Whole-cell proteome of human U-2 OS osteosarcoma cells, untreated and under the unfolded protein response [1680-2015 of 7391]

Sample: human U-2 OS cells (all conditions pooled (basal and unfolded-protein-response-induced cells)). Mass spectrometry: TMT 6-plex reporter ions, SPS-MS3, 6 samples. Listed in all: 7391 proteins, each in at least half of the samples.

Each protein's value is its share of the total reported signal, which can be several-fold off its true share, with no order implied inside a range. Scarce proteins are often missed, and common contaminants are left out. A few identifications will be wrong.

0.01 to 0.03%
* ABCF3, ATP-binding cassette sub-family F member 3
* ABHD10, Palmitoyl-protein thioesterase ABHD10, mitochondrial
* ACBD3, Golgi resident protein GCP60
* ACSL4, Long-chain-fatty-acid--CoA ligase 4
* ACTR10, Actin-related protein 10
* AGO2, Protein argonaute-2
* AIMP2, Aminoacyl tRNA synthase complex-interacting multifunctional protein 2
* AK3, GTP:AMP phosphotransferase AK3, mitochondrial
* ALDH3A2, Aldehyde dehydrogenase family 3 member A2
* ALDH4A1, Delta-1-pyrroline-5-carboxylate dehydrogenase, mitochondrial
* ALDOC, Fructose-bisphosphate aldolase C
* ALKBH5, RNA demethylase ALKBH5
* ANAPC1, Anaphase-promoting complex subunit 1
* ANAPC7, Anaphase-promoting complex subunit 7
* AP2A2, AP-2 complex subunit alpha-2
* AP3M1, AP-3 complex subunit mu-1
* APMAP, Adipocyte plasma membrane-associated protein
* APPL1, DCC-interacting protein 13-alpha
* ARHGAP29, Rho GTPase-activating protein 29
* ARHGAP35, Rho GTPase-activating protein 35
* ARID1B, AT-rich interactive domain-containing protein 1B
* ARL3, ADP-ribosylation factor-like protein 3
* ARMCX2, Armadillo repeat-containing X-linked protein 2
* ASL, Argininosuccinate lyase
* ATG16L1, Autophagy-related protein 16-1
* ATG7, Ubiquitin-like modifier-activating enzyme ATG7
* ATP6AP2, Renin receptor
* ATP6V1E1, V-type proton ATPase subunit E 1
* ATXN2, Ataxin-2
* BIN1, Myc box-dependent-interacting protein 1
* BLVRA, Biliverdin reductase A
* BPTF, Nucleosome-remodeling factor subunit BPTF
* BRCC3, Lys-63-specific deubiquitinase BRCC36
* BRD2, Bromodomain-containing protein 2
* BRD4, Bromodomain-containing protein 4
* BUB3, Mitotic checkpoint protein BUB3
* C1QBP, Complement component 1 Q subcomponent-binding protein, mitochondrial
* CAB39, Calcium-binding protein 39
* CARHSP1, Calcium-regulated heat-stable protein 1
* CCDC47, PAT complex subunit CCDC47
* CCNA2, Cyclin-A2
* CCS, Copper chaperone for superoxide dismutase
* CDC123, Translation initiation factor eIF2 assembly protein
* CDC16, Cell division cycle protein 16 homolog
* CDC73, Parafibromin
* CDH2, Cadherin-2
* CEP97, Centrosomal protein of 97 kDa
* CHAF1A, Chromatin assembly factor 1 subunit A
* CHMP4B, Charged multivesicular body protein 4b
* CIRBP, Cold-inducible RNA-binding protein
* CMAS, N-acylneuraminate cytidylyltransferase
* CMSS1, Protein CMSS1
* CMTR1, Cap-specific mRNA (nucleoside-2'-O-)-methyltransferase 1
* CNPY3, Protein canopy homolog 3
* COL4A2, Collagen alpha-2(IV) chain
* COL5A1, Collagen alpha-1(V) chain
* COMT, Catechol O-methyltransferase
* COPE, Coatomer subunit epsilon
* COPS5, COP9 signalosome complex subunit 5
* COPS8, COP9 signalosome complex subunit 8
* CPNE1, Copine-1
* CPSF2, Cleavage and polyadenylation specificity factor subunit 2
* CREBBP, CREB-binding protein
* CRMP1, Dihydropyrimidinase-related protein 1
* CSNK2B, Casein kinase II subunit beta
* CTSB, Cathepsin B
* CTTNBP2NL, CTTNBP2 N-terminal-like protein
* CUL1, Cullin-1
* CWC22, Pre-mRNA-splicing factor CWC22 homolog
* DBNL, Drebrin-like protein
* DCAF13, DDB1- and CUL4-associated factor 13
* DCPS, m7GpppX diphosphatase
* DDX49, Probable ATP-dependent RNA helicase DDX49
* DDX51, ATP-dependent RNA helicase DDX51
* DDX52, Probable ATP-dependent RNA helicase DDX52
* DEK, Protein DEK
* DHRS4, Dehydrogenase/reductase SDR family member 4
* DHX8, ATP-dependent RNA helicase DHX8
* DLD, Dihydrolipoyl dehydrogenase, mitochondrial
* DLG1, Disks large homolog 1
* DLG5, Disks large homolog 5
* DNAJB4, DnaJ homolog subfamily B member 4
* DNM1, Dynamin-1
* DNPEP, Aspartyl aminopeptidase
* DPP9, Dipeptidyl peptidase 9
* DUT, Deoxyuridine 5'-triphosphate nucleotidohydrolase, mitochondrial
* ECH1, Delta(3,5)-Delta(2,4)-dienoyl-CoA isomerase, mitochondrial
* ECHDC1, Ethylmalonyl-CoA decarboxylase
* EDRF1, Erythroid differentiation-related factor 1
* EED, Polycomb protein EED
* EFL1, Elongation factor-like GTPase 1
* EHD1, EH domain-containing protein 1
* EHD2, EH domain-containing protein 2
* EIF1AX, Eukaryotic translation initiation factor 1A, X-chromosomal
* EIF2AK4, eIF-2-alpha kinase GCN2
* EIF2B2, Translation initiation factor eIF2B subunit beta
* ELOB, Elongin-B
* ELP2, Elongator complex protein 2
* EPS8L2, Epidermal growth factor receptor kinase substrate 8-like protein 2
* ERAP1, Endoplasmic reticulum aminopeptidase 1
* ERLIN2, Erlin-2
* EWSR1, RNA-binding protein EWS
* EXOC8, Exocyst complex component 8
* FAM83H, Protein FAM83H
* FAM98A, Protein FAM98A
* FAM98B, Protein FAM98B
* FBXL18, F-box/LRR-repeat protein 18
* FIP1L1, Pre-mRNA 3'-end-processing factor FIP1
* FKBP8, Peptidyl-prolyl cis-trans isomerase FKBP8
* FNDC3B, Fibronectin type III domain-containing protein 3B
* GABPA, GA-binding protein alpha chain
* GALK1, Galactokinase
* GALNT7, N-acetylgalactosaminyltransferase 7
* GATAD2B, Transcriptional repressor p66-beta
* GCFC2, Intron Large complex component GCFC2
* GET3, ATPase GET3
* GGA2, ADP-ribosylation factor-binding protein GGA2
* GGH, Gamma-glutamyl hydrolase
* GIT1, ARF GTPase-activating protein GIT1
* GLA, Alpha-galactosidase A
* GMPPB, Mannose-1-phosphate guanylyltransferase catalytic subunit beta
* GNA12, Guanine nucleotide-binding protein subunit alpha-12
* GNA13, Guanine nucleotide-binding protein subunit alpha-13
* GNL2, Nucleolar GTP-binding protein 2
* GOLGA2, Golgin subfamily A member 2
* GOLM1, Golgi membrane protein 1
* GPX8, Probable glutathione peroxidase 8
* GTF2F1, General transcription factor IIF subunit 1
* GTPBP1, GTP-binding protein 1
* HACD3, Very-long-chain (3R)-3-hydroxyacyl-CoA dehydratase 3
* HBS1L, HBS1-like protein
* HDAC7, Histone deacetylase 7
* HEATR6, HEAT repeat-containing protein 6
* HLTF, Helicase-like transcription factor
* HMMR, Hyaluronan mediated motility receptor
* HMOX2, Heme oxygenase 2
* HNRNPH3, Heterogeneous nuclear ribonucleoprotein H3
* IDH3A, Isocitrate dehydrogenase [NAD] subunit alpha, mitochondrial
* INTS4, Integrator complex subunit 4
* IRGQ, Immunity-related GTPase family Q protein
* ISY1, Pre-mRNA-splicing factor ISY1 homolog
* ITPA, Inosine triphosphate pyrophosphatase
* KANK2, KN motif and ankyrin repeat domain-containing protein 2
* KIAA1143, Uncharacterized protein KIAA1143
* KIAA1671, Uncharacterized protein KIAA1671
* KIF2A, Kinesin-like protein KIF2A
* KPNA3, Importin subunit alpha-4
* LACTB, Serine beta-lactamase-like protein LACTB, mitochondrial
* LAMP1, Lysosome-associated membrane glycoprotein 1
* LAMTOR1, Ragulator complex protein LAMTOR1
* LPP, Lipoma-preferred partner
* LRRC47, Leucine-rich repeat-containing protein 47
* LRWD1, Leucine-rich repeat and WD repeat-containing protein 1
* LTV1, Protein LTV1 homolog
* LZTFL1, Leucine zipper transcription factor-like protein 1
* MACROH2A2, Core histone macro-H2A.2
* MAP2K2, Dual specificity mitogen-activated protein kinase kinase 2
* MAP2K3, Dual specificity mitogen-activated protein kinase kinase 3
* MAP3K20, Mitogen-activated protein kinase kinase kinase 20
* MARCKSL1, MARCKS-related protein
* MECP2, Methyl-CpG-binding protein 2
* MED12, Mediator of RNA polymerase II transcription subunit 12
* MED24, Mediator of RNA polymerase II transcription subunit 24
* MESD, LRP chaperone MESD
* MFAP1, Microfibrillar-associated protein 1
* MFN2, Mitofusin-2
* MICALL1, MICAL-like protein 1
* MRE11, Double-strand break repair protein MRE11
* MRPL1, Large ribosomal subunit protein uL1m
* MRPL27, Large ribosomal subunit protein bL27m
* MRPL28, Large ribosomal subunit protein bL28m
* MRPL3, Large ribosomal subunit protein uL3m
* MRPL40, Large ribosomal subunit protein mL40
* MTAP, S-methyl-5'-thioadenosine phosphorylase
* MYO18B, Unconventional myosin-XVIIIb
* NAE1, NEDD8-activating enzyme E1 regulatory subunit
* NANS, N-acetylneuraminate-9-phosphate synthase
* NAPG, Gamma-soluble NSF attachment protein
* NBN, Nibrin
* NCAPD3, Condensin-2 complex subunit D3
* NCBP1, Nuclear cap-binding protein subunit 1
* NCK1, SH2/SH3 adapter protein NCK1
* NCOA5, Nuclear receptor coactivator 5
* NDUFAF7, Protein arginine methyltransferase NDUFAF7, mitochondrial
* NECTIN2, Nectin-2
* NELFA, Negative elongation factor A
* NGDN, Neuroguidin
* NIT2, Omega-amidase NIT2
* NLE1, Notchless protein homolog 1
* NOB1, RNA-binding protein NOB1
* NOL10, Nucleolar protein 10
* NOSIP, Nitric oxide synthase-interacting protein
* NTPCR, Cancer-related nucleoside-triphosphatase
* NUDT9, ADP-ribose pyrophosphatase, mitochondrial
* NUP37, Nucleoporin Nup37
* NUP62, Nuclear pore glycoprotein p62
* NUSAP1, Nucleolar and spindle-associated protein 1
* NXN, Nucleoredoxin
* OGFOD1, Prolyl 3-hydroxylase OGFOD1
* OSBPL9, Oxysterol-binding protein-related protein 9
* OTULIN, Ubiquitin thioesterase otulin
* PAF1, RNA polymerase II-associated factor 1 homolog
* PAK1IP1, p21-activated protein kinase-interacting protein 1
* PAK4, Serine/threonine-protein kinase PAK 4
* PARVA, Alpha-parvin
* PCNP, PEST proteolytic signal-containing nuclear protein
* PCYT2, Ethanolamine-phosphate cytidylyltransferase
* PDCL3, Phosducin-like protein 3
* PDHB, Pyruvate dehydrogenase E1 component subunit beta, mitochondrial
* PELO, Protein pelota homolog
* PELP1, Proline-, glutamic acid- and leucine-rich protein 1
* PFKL, ATP-dependent 6-phosphofructokinase, liver type
* PGLS, 6-phosphogluconolactonase
* PGRMC1, Membrane-associated progesterone receptor component 1
* PHF6, PHD finger protein 6
* PHLDB2, Pleckstrin homology-like domain family B member 2
* PINX1, PIN2/TERF1-interacting telomerase inhibitor 1
* PITPNA, Phosphatidylinositol transfer protein alpha isoform
* PLBD2, Putative phospholipase B-like 2
* PLIN2, Perilipin-2
* PM20D2, Xaa-Arg dipeptidase
* PMVK, Phosphomevalonate kinase
* PNKP, Bifunctional polynucleotide phosphatase/kinase
* POLD3, DNA polymerase delta subunit 3
* POLR3B, DNA-directed RNA polymerase III subunit RPC2
* PPFIBP1, Liprin-beta-1
* PPIE, Peptidyl-prolyl cis-trans isomerase E
* PPM1F, Protein phosphatase 1F
* PPP1R9B, Neurabin-2
* PPP2R5D, Serine/threonine-protein phosphatase 2A 56 kDa regulatory subunit delta isoform
* PPP2R5E, Serine/threonine-protein phosphatase 2A 56 kDa regulatory subunit epsilon isoform
* PPP4R1, Serine/threonine-protein phosphatase 4 regulatory subunit 1
* PPP4R2, Serine/threonine-protein phosphatase 4 regulatory subunit 2
* PPWD1, Peptidylprolyl isomerase domain and WD repeat-containing protein 1
* PRC1, Protein regulator of cytokinesis 1
* PRCC, Proline-rich protein PRCC
* PREPL, Prolyl endopeptidase-like
* PRKAR1A, cAMP-dependent protein kinase type I-alpha regulatory subunit
* PRKCA, Protein kinase C alpha type
* PSMB7, Proteasome subunit beta type-7
* PSMB8, Proteasome subunit beta type-8
* PSMD7, 26S proteasome non-ATPase regulatory subunit 7
* PSPC1, Paraspeckle component 1
* PSPH, Phosphoserine phosphatase
* PURB, Transcriptional regulator protein Pur-beta
* PYCR1, Pyrroline-5-carboxylate reductase 1, mitochondrial
* QSER1, Glutamine and serine-rich protein 1
* RAB18, Ras-related protein Rab-18
* RAB21, Ras-related protein Rab-21
* RANBP3, Ran-binding protein 3
* RBBP6, E3 ubiquitin-protein ligase RBBP6
* RBM12B, RNA-binding protein 12B
* RBM27, RNA-binding protein 27
* RBM39, RNA-binding protein 39
* RCL1, RNA 3'-terminal phosphate cyclase-like protein
* RELA, Transcription factor p65
* REPS1, RalBP1-associated Eps domain-containing protein 1
* RFC2, Replication factor C subunit 2
* RIOX2, Ribosomal oxygenase 2
* RPS15A, Small ribosomal subunit protein uS8
* RPS21, Small ribosomal subunit protein eS21
* RPS23, Small ribosomal subunit protein uS12
* RPS24, Small ribosomal subunit protein eS24
* RSF1, Remodeling and spacing factor 1
* RSU1, Ras suppressor protein 1
* SBF1, Myotubularin-related protein 5
* SCAF11, Protein SCAF11
* SCAF8, SR-related and CTD-associated factor 8
* SCP2, Sterol carrier protein 2
* SERPINB6, Serpin B6
* SGPL1, Sphingosine-1-phosphate lyase 1
* SH3BP1, SH3 domain-binding protein 1
* SH3GL1, Endophilin-A2
* SHC1, SHC-transforming protein 1
* SKIC2, Superkiller complex protein 2
* SLAIN2, SLAIN motif-containing protein 2
* SLC25A10, Mitochondrial dicarboxylate carrier
* SMARCA2, SWI/SNF-related matrix-associated actin-dependent regulator of chromatin subfamily A member 2
* SMARCD2, SWI/SNF-related matrix-associated actin-dependent regulator of chromatin subfamily D member 2
* SMU1, WD40 repeat-containing protein SMU1
* SNRNP40, U5 small nuclear ribonucleoprotein 40 kDa protein
* SOD2, Superoxide dismutase [Mn], mitochondrial
* SPARC, SPARC
* SPTLC1, Serine palmitoyltransferase 1
* SRPK1, SRSF protein kinase 1
* SRRM1, Serine/arginine repetitive matrix protein 1
* SRSF6, Serine/arginine-rich splicing factor 6
* STAG1, Cohesin subunit SA-1
* STAT6, Signal transducer and activator of transcription 6
* STUB1, E3 ubiquitin-protein ligase CHIP
* SUPV3L1, ATP-dependent RNA helicase SUPV3L1, mitochondrial
* SYNJ2BP, Synaptojanin-2-binding protein
* SYNRG, Synergin gamma
* TARDBP, TAR DNA-binding protein 43
* TARS2, Threonine--tRNA ligase, mitochondrial
* TBC1D2B, TBC1 domain family member 2B
* TBCA, Tubulin-specific chaperone A
* TFIP11, Tuftelin-interacting protein 11
* THBS1, Thrombospondin-1
* THUMPD3, tRNA (guanine(6)-N(2))-methyltransferase THUMP3
* TIGAR, Fructose-2,6-bisphosphatase TIGAR
* TM9SF4, Transmembrane 9 superfamily member 4
* TMX3, Protein disulfide-isomerase TMX3
* TNPO3, Transportin-3
* TOE1, Target of EGR1 protein 1
* TONSL, Tonsoku-like protein
* TPD52, Tumor protein D52
* TPM4, Tropomyosin alpha-4 chain
* TRIM33, E3 ubiquitin-protein ligase TRIM33
* TRIP11, Thyroid receptor-interacting protein 11
* TRMT1L, tRNA (guanine(27)-N(2))-dimethyltransferase
* TRMT6, tRNA (adenine(58)-N(1))-methyltransferase non-catalytic subunit TRM6
* TSG101, Tumor susceptibility gene 101 protein
* TSNAX, Translin-associated protein X
* TTC27, Tetratricopeptide repeat protein 27
* TXNL1, Thioredoxin-like protein 1
* U2AF1, Splicing factor U2AF 35 kDa subunit
* UACA, Uveal autoantigen with coiled-coil domains and ankyrin repeats
* UBE2I, SUMO-conjugating enzyme UBC9
* UBE2K, Ubiquitin-conjugating enzyme E2 K
* UBE3A, Ubiquitin-protein ligase E3A
* UBL7, Ubiquitin-like protein 7
* UBXN1, UBX domain-containing protein 1
* UNC13D, Protein unc-13 homolog D
* URB2, Unhealthy ribosome biogenesis protein 2 homolog
* USP19, Ubiquitin carboxyl-terminal hydrolase 19
* USP34, Ubiquitin carboxyl-terminal hydrolase 34
* USP48, Ubiquitin carboxyl-terminal hydrolase 48
* VAC14, Protein VAC14 homolog
* VRK1, Serine/threonine-protein kinase VRK1
* WDR18, WD repeat-containing protein 18
* XRCC1, DNA repair protein XRCC1
* YARS2, Tyrosine--tRNA ligase, mitochondrial
* ZMPSTE24, CAAX prenyl protease 1 homolog
* ZMYM4, Zinc finger MYM-type protein 4
* ZNF598, E3 ubiquitin-protein ligase ZNF598